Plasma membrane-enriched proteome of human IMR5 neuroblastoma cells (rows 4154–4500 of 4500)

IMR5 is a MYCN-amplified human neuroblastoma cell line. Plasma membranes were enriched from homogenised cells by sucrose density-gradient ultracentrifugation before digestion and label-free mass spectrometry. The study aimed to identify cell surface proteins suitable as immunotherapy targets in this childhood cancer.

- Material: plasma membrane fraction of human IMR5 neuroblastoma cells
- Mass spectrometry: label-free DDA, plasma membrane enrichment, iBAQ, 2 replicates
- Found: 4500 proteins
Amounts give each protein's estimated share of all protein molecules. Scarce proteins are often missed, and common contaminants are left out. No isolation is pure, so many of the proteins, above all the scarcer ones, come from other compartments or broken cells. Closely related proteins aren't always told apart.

rank,symbol,abundance (ppm),seen in,annotated in
4154,WDR6,1.2,2/2,cytoplasm
4155,RHPN2,1.2,1/2,cytoplasm and perinuclear region
4156,PLEKHG4,1.2,2/2,
4157,WNK1,1.2,2/2,cytoplasm and nucleus
4158,TAOK2,1.2,2/2,cytoplasmic vesicle membrane and cytoplasm
4159,PTK2,1.2,2/2,cell junction and focal adhesion
4160,NDST2,1.2,2/2,Golgi
4161,POLD1,1.2,2/2,nucleus
4162,VPS52,1.2,1/2,Golgi and endosome membrane
4163,ERC1,1.2,2/2,cytoplasm and cytoskeleton
4164,CMBL,1.2,1/2,cytoplasm and cytosol
4165,GIGYF2,1.2,2/2,
4166,VPS53,1.2,2/2,Golgi and endosome membrane
4167,COL4A2,1.2,1/2,secreted and extracellular space
4168,CWC22,1.1,2/2,nucleus
4169,LARP4,1.1,1/2,cytoplasm and stress granule
4170,PAAF1,1.1,1/2,
4171,ADNP,1.1,2/2,nucleus and chromosome
4172,TTC39C,1.1,1/2,
4173,GGA3,1.1,1/2,Golgi and endosome membrane
4174,CLIP1,1.1,2/2,cytoplasm and cytoskeleton
4175,DHX16,1.1,2/2,nucleus and nucleoplasm
4176,COG7,1.1,1/2,Golgi
4177,RAD21,1.1,1/2,nucleus and chromosome
4178,CHAF1B,1.1,2/2,nucleus and cytoplasm
4179,ATM,1.1,1/2,nucleus and cytoplasmic vesicle
4180,QSOX1,1.1,1/2,Golgi and secreted
4181,LRBA,1.1,2/2,cell membrane and endoplasmic reticulum
4182,ANKRD27,1.1,2/2,early endosome and late endosome
4183,IPO8,1.1,2/2,cytoplasm and nucleus
4184,SLC25A51,1.1,2/2,mitochondrion
4185,ASCC3,1.1,2/2,nucleus and cytoplasm
4186,SYNE2,1.1,2/2,nucleus and sarcoplasmic reticulum membrane
4187,COL2A1,1.1,2/2,secreted and extracellular space
4188,CC2D1A,1.1,2/2,cytoplasm and nucleus
4189,DHX29,1.1,2/2,cytoplasm
4190,ANAPC1,1.1,2/2,
4191,HCFC1,1.1,2/2,cytoplasm and nucleus
4192,BICD2,1.1,2/2,Golgi and cytoplasm
4193,PMF1,1.1,1/2,nucleus and chromosome
4194,COQ8A,1.1,1/2,mitochondrion
4195,TERF2,1.1,1/2,nucleus and chromosome
4196,PKN3,1.1,1/2,nucleus and cytoplasm
4197,TTC17,1.1,2/2,cytoplasm and cell membrane
4198,SNX7,1.1,1/2,early endosome membrane
4199,CDK11A/CDK11B,1.1,1/2,cytoplasm and nucleus
4200,TRRAP,1.1,2/2,nucleus
4201,DIP2C,1.1,2/2,
4202,DCTD,1,1/2,
4203,PDLIM4,1,1/2,cytoplasm and cytoskeleton
4204,TCTN3,1,2/2,membrane
4205,GNE,1,1/2,cytoplasm and cytosol
4206,STAG2,1,1/2,nucleus and chromosome
4207,TK1,1,1/2,cytoplasm
4208,RNF168,1,1/2,nucleus
4209,PLK1,1,1/2,nucleus and chromosome
4210,OSBPL5,1,2/2,endoplasmic reticulum
4211,KRI1,1,1/2,
4212,EHBP1,1,2/2,cytoplasm and membrane
4213,SVOP,1,1/2,cytoplasmic vesicle and secretory vesicle
4214,KIF16B,1,2/2,cytoplasm and cytoskeleton
4215,MYRFL,1,1/2,membrane
4216,SLC66A2,0.99,1/2,membrane
4217,TOM1L2,0.99,1/2,
4218,GTF2F2,0.99,1/2,nucleus
4219,GNPDA2,0.99,1/2,cytoplasm
4220,USP19,0.98,2/2,endoplasmic reticulum
4221,QRICH1,0.98,1/2,nucleus and cytoplasm
4222,CCDC93,0.98,1/2,early endosome
4223,PIGG,0.98,1/2,endoplasmic reticulum
4224,UBE4B,0.98,2/2,cytoplasm and nucleus
4225,INTS7,0.98,2/2,nucleus and chromosome
4226,FBXL4,0.97,1/2,cytoplasm and nucleus
4227,GK5,0.97,1/2,cytoplasm
4228,TRMT1,0.97,1/2,mitochondrion and nucleus
4229,BAZ1A,0.97,2/2,nucleus
4230,WDR91,0.96,2/2,early endosome membrane and late endosome membrane
4231,USP48,0.96,2/2,cytoplasm and nucleus
4232,TACC3,0.96,1/2,cytoplasm and cytoskeleton
4233,EML5,0.96,2/2,cytoplasm and cytoskeleton
4234,ARAF,0.96,2/2,
4235,CWF19L1,0.95,2/2,
4236,CC2D1B,0.95,1/2,nucleus
4237,CDK17,0.95,1/2,
4238,PRC1,0.95,1/2,nucleus and cytoplasm
4239,GUCY1A2,0.95,2/2,cytoplasm
4240,ALG13,0.95,2/2,endoplasmic reticulum
4241,MKRN2,0.94,1/2,cytoplasm and nucleus
4242,PEX2,0.94,1/2,peroxisome
4243,INTS1,0.94,2/2,nucleus
4244,MTA1,0.94,1/2,nucleus and cytoplasm
4245,MAPT,0.94,2/2,cytoplasm and cytosol
4246,GTF2E2,0.93,1/2,nucleus
4247,ILKAP,0.93,1/2,cytoplasm
4248,ASCC2,0.93,1/2,nucleus
4249,ZMYM3,0.93,1/2,nucleus
4250,ATF6B,0.92,1/2,endoplasmic reticulum and nucleus
4251,TECPR1,0.92,2/2,cytoplasmic vesicle and autophagosome membrane
4252,PPM1E,0.92,2/2,nucleus and cytoplasm
4253,NEURL4,0.92,2/2,cytoplasm and cytoskeleton
4254,THBS1,0.92,1/2,secreted and cell surface
4255,ATAT1,0.91,1/2,cytoplasm and membrane
4256,NUP50,0.91,1/2,nucleus and nuclear pore complex
4257,DEPDC1B,0.91,2/2,
4258,RRP8,0.91,2/2,nucleus and nucleolus
4259,AP5Z1,0.91,1/2,cytoplasm and nucleus
4260,IGSF9B,0.9,1/2,postsynaptic cell membrane and postsynaptic density
4261,RICTOR,0.9,1/2,cell membrane and endoplasmic reticulum
4262,SYNRG,0.89,1/2,cytoplasm and Golgi
4263,PPP1R21,0.89,2/2,early endosome
4264,SACS,0.89,2/2,cytoplasm
4265,PRKCD,0.89,1/2,cytoplasm and perinuclear region
4266,AP4E1,0.89,2/2,Golgi
4267,DHX37,0.89,2/2,nucleus and nucleolus
4268,ARID1A,0.87,1/2,nucleus
4269,PTCD3,0.87,1/2,mitochondrion
4270,PRIM1,0.87,2/2,
4271,DENND4B,0.86,2/2,Golgi
4272,CRYZL1,0.85,1/2,early endosome
4273,BLTP3A,0.85,2/2,late endosome
4274,NIT1,0.85,1/2,mitochondrion and cytoplasm
4275,FANCD2,0.85,2/2,nucleus
4276,GTF3C3,0.84,2/2,nucleus
4277,HERC2,0.84,2/2,cytoplasm and cytoskeleton
4278,NUS1,0.84,1/2,endoplasmic reticulum
4279,VPS8,0.83,1/2,early endosome
4280,SMC5,0.83,2/2,nucleus and chromosome
4281,PAF1,0.83,1/2,nucleus
4282,FER,0.83,2/2,cytoplasm and cytoskeleton
4283,TXLNG,0.82,2/2,nucleus and cytoplasm
4284,SEMA4B,0.82,1/2,membrane
4285,HLTF,0.82,2/2,cytoplasm and nucleus
4286,AKT3,0.82,2/2,nucleus and cytoplasm
4287,FNDC3B,0.82,2/2,membrane
4288,DICER1,0.81,1/2,cytoplasm and perinuclear region
4289,CROT,0.81,1/2,peroxisome
4290,EOGT,0.8,1/2,endoplasmic reticulum
4291,KIF5A,0.8,2/2,cytoplasm and perinuclear region
4292,ACOT2/ACOT1,0.8,1/2,mitochondrion
4293,BRSK2,0.8,1/2,cytoplasm and cytoskeleton
4294,DIAPH2,0.79,1/2,cytoplasm and cytosol
4295,VPS39,0.79,2/2,cytoplasm and lysosome
4296,MCUR1,0.79,1/2,mitochondrion
4297,LRP5,0.79,2/2,membrane and endoplasmic reticulum
4298,SEC14L1,0.79,1/2,cytoplasm and Golgi
4299,CHST3,0.78,1/2,Golgi
4300,PIGQ,0.78,2/2,membrane
4301,USP47,0.78,2/2,cytoplasm
4302,DOCK9,0.78,2/2,endomembrane system
4303,PIK3C2A,0.78,2/2,cell membrane and cytoplasmic vesicle
4304,SUOX,0.78,1/2,mitochondrion
4305,MYLK,0.78,2/2,cytoplasm and cell projection
4306,SLIT2,0.78,2/2,secreted
4307,LMO7,0.77,2/2,
4308,TSC1,0.77,2/2,lysosome and cytoplasm
4309,ADGRG1,0.77,2/2,cell membrane and secreted
4310,FMN2,0.76,2/2,cytoplasm and cytoskeleton
4311,PDK1,0.76,1/2,mitochondrion
4312,ARFGEF1,0.75,1/2,cytoplasm and perinuclear region
4313,GPD1L,0.74,1/2,cytoplasm
4314,ATRX,0.74,1/2,nucleus and chromosome
4315,HERC4,0.74,2/2,cytoplasm and cytosol
4316,GSR,0.74,1/2,mitochondrion and cytoplasm
4317,LRP12,0.73,2/2,membrane and coated pit
4318,STK10,0.73,2/2,cell membrane
4319,CAMSAP2,0.73,2/2,cytoplasm and cytoskeleton
4320,GLDC,0.73,1/2,mitochondrion
4321,BRSK1,0.73,1/2,cytoplasm and nucleus
4322,PTPN23,0.73,2/2,nucleus and cytoplasm
4323,RPAP1,0.73,2/2,nucleus
4324,INPPL1,0.73,2/2,cytoplasm and cytosol
4325,ATXN2,0.72,1/2,cytoplasm
4326,COG5,0.72,1/2,cytoplasm and cytosol
4327,PRRT3,0.72,1/2,membrane
4328,MCM3AP,0.71,1/2,nucleus and nuclear pore complex
4329,RBM19,0.71,2/2,nucleus and nucleolus
4330,ARHGEF10,0.71,2/2,
4331,ARHGAP35,0.71,2/2,cytoplasm and cytoskeleton
4332,NFKB1,0.71,2/2,cytoplasm and nucleus
4333,DDX51,0.7,1/2,nucleus and nucleolus
4334,TANC1,0.7,2/2,postsynaptic density
4335,NDC80,0.7,1/2,nucleus and chromosome
4336,GOLGA4,0.69,2/2,cytoplasm and Golgi
4337,WRAP73,0.69,1/2,cytoplasm and cytoskeleton
4338,IPO13,0.69,2/2,cytoplasm and nucleus
4339,RPS6KA1,0.69,1/2,nucleus and cytoplasm
4340,USP16,0.69,1/2,nucleus and cytoplasm
4341,TRAPPC10,0.68,1/2,Golgi
4342,FBXO30,0.68,2/2,
4343,CTR9,0.68,1/2,nucleus
4344,RABGAP1L,0.68,1/2,cytoplasmic vesicle and early endosome
4345,CACNA1H,0.67,2/2,cell membrane
4346,MADD,0.67,2/2,cell membrane and cytoplasm
4347,LARP7,0.67,1/2,nucleus and nucleoplasm
4348,HAUS3,0.67,1/2,cytoplasm and cytoskeleton
4349,SCYL3,0.66,2/2,cytoplasm and Golgi
4350,SEMA6D,0.64,1/2,cell membrane and cytoplasm
4351,DUS3L,0.64,1/2,
4352,WDR59,0.64,2/2,lysosome
4353,CDC73,0.63,1/2,nucleus
4354,LRCH1,0.62,1/2,cytoplasm
4355,MTMR6,0.62,1/2,cytoplasm and endoplasmic reticulum
4356,AARS2,0.62,2/2,mitochondrion
4357,FRYL,0.62,2/2,
4358,EFL1,0.62,1/2,
4359,TNRC6B,0.61,1/2,cytoplasm and p-body
4360,KIF14,0.6,2/2,nucleus and cytoplasm
4361,BIRC6,0.59,2/2,Golgi and endosome
4362,PRORP,0.59,1/2,mitochondrion
4363,ATP9B,0.59,2/2,Golgi
4364,PDZRN3,0.59,1/2,synapse and cytoplasm
4365,RNF31,0.58,2/2,cytoplasm
4366,HELLS,0.58,1/2,nucleus
4367,SYNE1,0.57,2/2,nucleus and cytoplasm
4368,HEATR5B,0.57,2/2,cytoplasm and perinuclear region
4369,KIF3A,0.57,1/2,cytoplasm and cytoskeleton
4370,VAV2,0.57,1/2,
4371,RUNDC1,0.57,1/2,
4372,TRMT6,0.56,1/2,nucleus
4373,DIP2A,0.56,1/2,cell membrane and mitochondrion
4374,TCF25,0.56,1/2,nucleus and cytoplasm
4375,TIMELESS,0.56,1/2,nucleus and chromosome
4376,CCP110,0.56,2/2,cytoplasm and cytoskeleton
4377,SERINC5,0.56,1/2,cell membrane and cytoplasm
4378,RNF20,0.55,1/2,nucleus
4379,NOS1AP,0.55,1/2,cell projection and filopodium
4380,RNF213,0.54,2/2,cytoplasm and cytosol
4381,EIF2D,0.54,1/2,cytoplasm
4382,INTS2,0.54,1/2,nucleus and cytoplasm
4383,WAPL,0.53,1/2,nucleus and chromosome
4384,UBR1,0.53,2/2,cytoplasm and cytosol
4385,TOPBP1,0.52,1/2,nucleus and chromosome
4386,CCDC88C,0.52,1/2,cytoplasm and cell junction
4387,FTO,0.52,1/2,nucleus and cytoplasm
4388,DHX33,0.52,2/2,nucleus and nucleolus
4389,BLTP2,0.52,2/2,cell membrane and endoplasmic reticulum
4390,VIRMA,0.51,2/2,nucleus and nucleoplasm
4391,FAM131B,0.5,1/2,
4392,PANK4,0.49,1/2,cytoplasm
4393,TRIM24,0.49,2/2,nucleus and cytoplasm
4394,ARRB1,0.49,1/2,cytoplasm and nucleus
4395,BCAS3,0.49,1/2,nucleus and cytoplasm
4396,GAB1,0.48,1/2,
4397,APC,0.48,2/2,cell junction and adherens junction
4398,RAPH1,0.48,1/2,cell membrane and cell projection
4399,MED27,0.47,2/2,nucleus
4400,WDR7,0.47,1/2,
4401,IFT140,0.47,2/2,cytoplasm and cytoskeleton
4402,NCAPG2,0.46,1/2,nucleus
4403,CRNKL1,0.46,2/2,nucleus
4404,PIEZO1,0.46,2/2,endoplasmic reticulum and cell membrane
4405,ANKRD17,0.45,2/2,cytoplasm and nucleus
4406,GMPPA,0.45,1/2,cytoplasm
4407,BRAP,0.45,1/2,cytoplasm
4408,TARBP1,0.44,2/2,
4409,AMIGO2,0.44,1/2,cell membrane and nucleus
4410,ECT2,0.44,1/2,nucleus and cytoplasm
4411,SCN9A,0.44,1/2,cell membrane and cell projection
4412,APBA2,0.43,1/2,
4413,MRPS5,0.43,1/2,mitochondrion
4414,R3HDM1,0.42,2/2,
4415,SPG11,0.42,1/2,cytoplasm and cytosol
4416,MBTPS1,0.42,1/2,endoplasmic reticulum and Golgi
4417,EML3,0.42,1/2,cytoplasm and cytoskeleton
4418,RBM12B,0.41,1/2,
4419,SNTB1,0.41,1/2,cell membrane and sarcolemma
4420,CEP89,0.4,1/2,cytoplasm and cytosol
4421,CDON,0.4,1/2,cell membrane
4422,ATRNL1,0.4,1/2,membrane
4423,CNTN5,0.39,2/2,cell membrane
4424,ANKZF1,0.39,1/2,cytoplasm
4425,NVL,0.39,1/2,nucleus and nucleoplasm
4426,AHCTF1,0.38,1/2,cytoplasm and nucleus
4427,TPCN2,0.38,1/2,late endosome membrane and lysosome
4428,CAPN7,0.37,1/2,nucleus
4429,RGS12,0.36,1/2,nucleus and cytoplasm
4430,CLSPN,0.36,1/2,nucleus
4431,RALGAPA1,0.36,1/2,cytoplasm and nucleus
4432,PATL1,0.36,1/2,cytoplasm and p-body
4433,RANBP10,0.36,1/2,cytoplasm and cytosol
4434,LRRC41,0.35,1/2,
4435,SIPA1L3,0.35,1/2,apical cell membrane
4436,DCAF1,0.35,1/2,cytoplasm and nucleus
4437,BAG3,0.35,1/2,nucleus and cytoplasm
4438,INPP5B,0.35,1/2,cytoplasm and cytosol
4439,RELCH,0.34,2/2,recycling endosome and Golgi
4440,MICALL1,0.34,1/2,recycling endosome membrane and late endosome membrane
4441,SH3PXD2A,0.34,2/2,cytoplasm and cell projection
4442,LRSAM1,0.34,1/2,cytoplasm
4443,PAPOLA,0.34,1/2,cytoplasm and nucleus
4444,USP32,0.33,2/2,Golgi
4445,INPP5F,0.33,1/2,membrane and clathrin-coated pit
4446,AFF4,0.33,1/2,nucleus and chromosome
4447,BAZ2A,0.33,1/2,nucleus and nucleolus
4448,COL22A1,0.33,1/2,secreted and extracellular space
4449,SPAG5,0.33,2/2,cytoplasm and cytoskeleton
4450,CHAF1A,0.32,1/2,nucleus
4451,PPIG,0.32,1/2,nucleus
4452,AKAP9,0.32,2/2,Golgi and cytoplasm
4453,MTMR14,0.32,1/2,cytoplasm
4454,NUP153,0.32,1/2,nucleus and nuclear pore complex
4455,MED1,0.32,1/2,nucleus
4456,ZNF638,0.32,1/2,nucleus
4457,VWA8,0.31,1/2,mitochondrion and peroxisome
4458,ZC3H11A,0.31,1/2,nucleus
4459,ITPRIP,0.31,1/2,cell membrane and nucleus
4460,ELOA,0.31,1/2,nucleus
4461,MYO5C,0.31,1/2,
4462,ARAP3,0.31,1/2,cytoplasm and cytoskeleton
4463,BLTP1,0.31,2/2,cell membrane and endoplasmic reticulum
4464,HPF1,0.3,1/2,chromosome and nucleus
4465,CGN,0.3,1/2,cell junction and tight junction
4466,TSC2,0.29,1/2,lysosome and cytoplasm
4467,NHS,0.29,2/2,apical cell membrane and cell projection
4468,KIAA1671,0.29,2/2,
4469,POLR3E,0.29,1/2,nucleus
4470,EIF4G3,0.28,2/2,
4471,PPP6R2,0.28,1/2,cytoplasm
4472,SAFB2,0.28,1/2,cytoplasm and nucleus
4473,CENPF,0.27,2/2,cytoplasm and perinuclear region
4474,ATP8A2,0.27,1/2,membrane and Golgi
4475,ARHGEF17,0.27,1/2,
4476,DOP1A,0.27,1/2,Golgi
4477,ABL2,0.27,1/2,cytoplasm and cytoskeleton
4478,INTS4,0.26,1/2,nucleus and cytoplasm
4479,SCAF1,0.25,1/2,nucleus
4480,FHOD3,0.24,1/2,cytoplasm and cytoskeleton
4481,CELSR3,0.22,1/2,cell membrane
4482,THADA,0.21,1/2,
4483,LEMD3,0.2,1/2,nucleus
4484,ERCC6L,0.2,1/2,chromosome and centromere
4485,DOP1B,0.19,2/2,early endosome membrane and Golgi
4486,PCNX1,0.19,1/2,membrane
4487,LRP1B,0.19,1/2,membrane
4488,LIG4,0.19,1/2,nucleus
4489,DNMT3A,0.19,1/2,nucleus and chromosome
4490,MARF1,0.17,1/2,peroxisome
4491,DENND4C,0.16,1/2,cytoplasmic vesicle membrane and cell membrane
4492,WIZ,0.16,1/2,nucleus
4493,RAPGEF6,0.15,1/2,cytoplasm and cell membrane
4494,ARHGAP21,0.15,1/2,Golgi and cell junction
4495,ERCC6,0.14,1/2,nucleus and chromosome
4496,N4BP1,0.14,1/2,cytoplasm and cytosol
4497,CENPE,0.13,1/2,chromosome and centromere
4498,USP34,0.13,1/2,
4499,BTAF1,0.12,1/2,nucleus
4500,PIK3C2B,0.1,1/2,microsome and cell membrane